# Soluble calcium-activated nucleotidase 1 (Cant1), Mus musculus

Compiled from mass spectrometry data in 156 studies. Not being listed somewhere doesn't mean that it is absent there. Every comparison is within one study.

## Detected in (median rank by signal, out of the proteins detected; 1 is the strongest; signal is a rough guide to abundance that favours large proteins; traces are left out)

- MIN6 cells  no. 430 of 8300 (1 study)
- colon epithelium (Mus musculus with Citrobacter rodentium)  no. 590 of 6300 (1 study)
- colon epithelial cells  no. 610 of 5800 (4 studies, 550 to 670)
- cerebrospinal fluid  no. 320 of 1100 (7 studies, 240 to 420)
- intestinal epithelial cells  no. 1100 of 7300 (1 study)
- sublingual gland  no. 970 of 3900 (1 study)
- small intestine epithelium  no. 1100 of 4200 (2 studies, 680 to 1600)
- submandibular gland  no. 1200 of 3900 (1 study)
- large intestine  no. 1700 of 7300 (1 study)
- intestinal crypt (Paneth cell-enriched)  no. 630 of 1000 (1 study)
- gastric epithelial cells  no. 1400 of 4400 (1 study)
- pancreatic islets  no. 1900 of 7200 (4 studies, 1300 to 3200)
- colon enterocytes  no. 940 of 1500 (1 study)
- intestinal crypts  no. 1500 of 3800 (2 studies, 950 to 2100)
- Paneth cells (Mus musculus with Salmonella enterica)  no. 1700 of 4600 (1 study)
- proximal colon  no. 2000 of 5900 (1 study)
- distal colon  no. 2000 of 6000 (1 study)
- Paneth cells  no. 1800 of 4600 (1 study)
- colon  no. 1800 of 4800 (7 studies, 1500 to 2900)
- urine  no. 1200 of 2000 (1 study)
- colon absorptive progenitor cells  no. 1100 of 1600 (1 study)
- sperm  no. 1800 of 4200 (1 study)
- fetal liver HSPCs  no. 1800 of 3800 (1 study)
- blood plasma  no. 1400 of 2400 (1 study)
- liver-recruited macrophages  no. 2100 of 4600 (1 study)
- B16-F10 cells  no. 2800 of 7400 (1 study)
- hepatocytes  no. 2800 of 7100 (2 studies, 2600 to 2900)
- saliva  no. 1700 of 2700 (1 study)
- ileum  no. 2600 of 6100 (1 study)
- jejunum  no. 2600 of 5400 (3 studies, 2100 to 3900)
- small intestine  no. 2800 of 6000 (2 studies, 2000 to 3600)
- hepatoma cells  no. 3400 of 8600 (1 study)
- intestinal organoids  no. 2700 of 5300 (2 studies, 2400 to 2900)
- fibroblasts  no. 3300 of 7900 (1 study)
- intestine  no. 3200 of 7600 (3 studies, 1400 to 3900)
- bone marrow neutrophils  no. 2600 of 4200 (1 study)
- podocytes  no. 3500 of 7400 (1 study)
- gonadal white adipocytes  no. 3500 of 7600 (1 study)
- gonadal adipose tissue  no. 3300 of 6400 (1 study)
- stomach  no. 3600 of 7700 (3 studies, 2700 to 5000)
- colon (Mus musculus with Citrobacter rodentium)  no. 2800 of 4700 (1 study)
- pancreatic cancer cells  no. 3500 of 7100 (1 study)
- cecum  no. 2700 of 4200 (1 study)
- calvarial osteoblasts  no. 3000 of 4800 (1 study)
- C2C12 cells  no. 3800 of 7200 (1 study)
- bone marrow  no. 3500 of 6200 (1 study)
- primary neurons  no. 4300 of 9200 (1 study)
- Neuro-2a cells  no. 3800 of 7200 (2 studies, 2800 to 4800)
- astrocytes  no. 3700 of 6800 (2 studies, 3000 to 4400)
- glomerulus  no. 3600 of 6300 (3 studies, 2800 to 3800)
- tenocytes  no. 3500 of 6200 (1 study)
- brain endothelial cells  no. 3900 of 7200 (1 study)
- liver  no. 3800 of 6500 (19 studies, middle half 3500 to 4200)
- cancer-associated fibroblasts  no. 3500 of 5500 (1 study)
- splenic red pulp macrophages  no. 3800 of 6400 (1 study)
- CD8+ T cells  no. 4200 of 7700 (3 studies, 3700 to 4700)
- lung tumor  no. 3600 of 5500 (1 study)
- spleen  no. 4500 of 8500 (4 studies, 2300 to 5600)
- kidney glomerulus  no. 4500 of 8800 (1 study)
- lung fibroblasts  no. 4100 of 7100 (1 study)
- embryonic fibroblasts  no. 4100 of 6900 (9 studies, middle half 3200 to 4300)
- N9 microglia  no. 3900 of 6300 (1 study)
- neural progenitor cells  no. 4000 of 6300 (1 study)
- glomeruli  no. 4900 of 9700 (1 study)
- cortex  no. 4100 of 6700 (1 study)
- hippocampus  no. 4200 of 6800 (1 study)
- cytotoxic T cells  no. 4200 of 6600 (1 study)
- spinal cord macrophages  no. 4800 of 8400 (1 study)
- microglia  no. 4400 of 7000 (5 studies, 2500 to 5100)
- bone marrow-derived macrophages  no. 4700 of 7800 (3 studies, 3500 to 4900)
- subcutaneous white adipose tissue  no. 4500 of 7100 (2 studies, 3400 to 5600)
- mini-oocytes  no. 4200 of 6000 (1 study)
- Th17 cells  no. 4200 of 6000 (1 study)
- peritoneal macrophages  no. 4500 of 6800 (1 study)
- CD4+ T cells  no. 4600 of 7200 (4 studies, 4300 to 4900)
- lung  no. 5300 of 9100 (3 studies, 4300 to 5300)
- kidney tubules  no. 4500 of 6600 (1 study)
- B cells  no. 4700 of 7000 (2 studies, 4500 to 5000)
- cultured microglia  no. 4700 of 7000 (1 study)
- IMG microglial cells  no. 5000 of 7700 (2 studies, 4500 to 5500)
- NIH-3T3 cells  no. 4700 of 6800 (1 study)
- kidney  no. 4700 of 6800 (3 studies, 3800 to 5500)
- dorsal root ganglion  no. 5600 of 8800 (2 studies, 5500 to 5600)
- visceral adipose tissue  no. 5600 of 8700 (1 study)
- subcutaneous adipose tissue  no. 5600 of 8700 (1 study)
- brain  no. 6100 of 9500 (2 studies, 5600 to 6700)

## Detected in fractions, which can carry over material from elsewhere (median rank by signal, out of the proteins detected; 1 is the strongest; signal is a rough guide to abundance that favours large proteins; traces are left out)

- 8661 pancreatic cancer cells, culture medium  no. 150 of 2600 (1 study)
- reprogrammed hepatocytes, culture medium  no. 240 of 1700 (1 study)
- pancreatic cancer cells, culture medium  no. 330 of 2800 (1 study)
- pancreatic cancer cell lines, culture medium  no. 190 of 650 (1 study)
- 9091 pancreatic cancer cells, culture medium  no. 400 of 2700 (1 study)
- intestine, integral membranes  no. 370 of 1900 (1 study)
- brain endothelial cells, culture medium  no. 380 of 2000 (1 study)
- hepatic stellate cells, cytosol  no. 820 of 3100 (1 study)
- mesothelial cells, membranes  no. 1500 of 6000 (1 study)
- small intestinal epithelial cells, membranes  no. 1800 of 6400 (1 study)
- bone marrow, membranes  no. 2600 of 8900 (1 study)

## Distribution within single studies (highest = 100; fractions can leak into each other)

- liver 100, kidney 79, brain 51
- large intestine 100, stomach 54, liver 40, spleen 38, down to brain 18
- fractions of 4T1 cells: motile vesicles 100, small extracellular vesicles 64, 2800 g pellet 56, large extracellular vesicles 22, down to blebbisomes 19

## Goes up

- low-quality vs standard-quality feeder layer, medium at 6 h — conditioned medium of lethally irradiated mouse 3T3-J2 fibroblast feeder cells — 7.3-fold (n=3)
- low-quality vs standard-quality feeder layer, medium at 16 h — conditioned medium of lethally irradiated mouse 3T3-J2 fibroblast feeder cells — 4.9-fold (n=3)
- rapamycin vs no rapamycin, both with anti-IgM + anti-CD40 + IL-4 — primary B cells from mouse lymph nodes, activated in culture — 3.8-fold (n=3)
- LPS and IL-4 (24 h) vs naive — CD19+ B cells sorted from lymph nodes of adult C57BL/6 mice — 2.1-fold (n=3)
- 6-AN/Cys@ZIF-8 (24 h) vs untreated — mouse Hepa1-6 hepatoma cells — 1.6-fold (n=4)
- differentiated enterocyte-like state (Wnt inhibition with IWP-2) vs crypt-like state (Wnt stimulation with CHIR99021) — mini-gut organoids grown from mouse Lgr5+ intestinal stem cells in Matrigel — 1.9-fold (n=3)
- differentiated (Wnt inhibition, IWP-2) vs crypt-like (Wnt stimulation, CHIR99021) — mini-gut organoids grown in Matrigel from mouse Lgr5+ intestinal stem cells — 1.9-fold (n=3)
- 4 weeks vs 1 week of age — kidney of C57BL/6J mice — 1.7-fold (n=10)
- C26 tumour-bearing cachexia vs PBS control, both vehicle-treated — liver of adult male CD2F1 mice — 1.8-fold (n=4)
- LPS (100 ng/ml, 24 h) vs untrained — macrophages differentiated in culture from mouse Hoxb8 progenitors with M-CSF — 1.8-fold (n=4)
- poly(I:C) (10 µg/ml, 24 h) vs untrained — macrophages differentiated in culture from mouse Hoxb8 progenitors with M-CSF — 1.5-fold (n=4)
- IL-4 and IL-33 vs untreated — cultured primary mouse mast cells — 1.6-fold (n=4)
- IgE, IL-4 and IL-33 vs untreated — cultured primary mouse mast cells — 1.6-fold (n=4)
- APP NL-G-F knock-in vs wild type, 12 months old — CD11b-positive microglia isolated from cerebrum of mice — quantified only in APP-KI 12 mo (n=3)
- 24 h 2D culture of primary hepatocytes vs whole liver — primary hepatocytes isolated from liver of adult male C57BL/6NTac mice and 2D-cultured vs liver of adult male C57BL/6NTac mice — quantified only in Cultured 24 h (n=8)
- zygotene vs leptotene spermatocytes — sorted male germ cells from mouse testis — quantified only in Zygotene (n=3)
- fluvastatin pre-treatment vs none, both LPS + IL-4 in normal medium — splenic B cells from adult C57BL/6J mice — 1.5-fold (n=4)
- proximal tubule megalin deletion vs Cre-negative control, before cardiac arrest and CPR — 24 h urine collections from adult LRP2(fl/fl);apoE-Cre mice — 5-fold (n=2)

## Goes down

- trametinib plus nintedanib (3 days) vs untreated — secreted proteins in concentrated culture supernatant of mouse 9091 pancreatic cancer cells — 1.9-fold (n=3)
- trametinib plus nintedanib (7 days) vs untreated — secreted proteins in concentrated culture supernatant of mouse 9091 pancreatic cancer cells — 2-fold (n=3)
- anti-IgM (40 h) vs naive — B cells purified from lymph nodes of adult C57BL/6 mice — 4-fold (n=3)
- anti-IgM + anti-CD40 + IL-4 (40 h) vs naive — B cells purified from lymph nodes of adult C57BL/6 mice — 5-fold (n=3)
- anti-IgM + IL-4 (40 h) vs naive — B cells purified from lymph nodes of adult C57BL/6 mice — 4.2-fold (n=3)
- day 3 vs day 0 of reprogramming, CYLD-deficient — mouse embryonic fibroblasts and early iPSC colonies during reprogramming with Yamanaka factors — 1.5-fold (n=3)
- medium from Atg7 knockout adipocytes vs medium from wild type adipocytes, both on high-fat diet — medium conditioned for 24 h by gonadal white adipose tissue adipocytes from high-fat-diet-fed mice — 1.6-fold (n=4)
- NPLC0393 vs no NPLC0393, both with CCl4 — liver of male C57BL/6 mice — 1.4-fold (n=3)
- DMXAA (4 h) vs DMSO — serum-free conditioned medium of mouse RAW264.7 macrophage cells — 1.9-fold (n=3)
- early diplotene vs late pachytene spermatocytes — sorted male germ cells from mouse testis — 1.9-fold (n=3)

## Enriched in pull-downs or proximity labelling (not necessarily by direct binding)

- LysoTag (L+) lysosome IP vs control (L-) IP — lysosome immunoprecipitates from liver of adult mice — 50-fold (n=3)

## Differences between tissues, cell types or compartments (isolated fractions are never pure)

- MoVes vs small EVs — extracellular vesicles from mouse 4T1 breast cancer cells — 1.7-fold higher (n=3)
- MoVes vs large EVs — extracellular vesicles from mouse 4T1 breast cancer cells — 3.8-fold higher (n=3)
- kidney vs brain — Mus musculus — 1.5-fold higher (n=2)
- liver vs brain — Mus musculus — 2-fold higher (n=2)